ATG5 (Autophagy protein 5), Equus caballus

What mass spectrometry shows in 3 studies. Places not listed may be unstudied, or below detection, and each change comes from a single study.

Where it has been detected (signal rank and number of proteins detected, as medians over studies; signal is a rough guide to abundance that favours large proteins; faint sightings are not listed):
* myofibroblasts | no. 2100 of 3200 (1 study)
* superficial digital flexor tendon | no. 2900 of 4600 (1 study)
* left ventricle | no. 3100 of 4500 (1 study)
* right ventricle | no. 3200 of 4600 (1 study)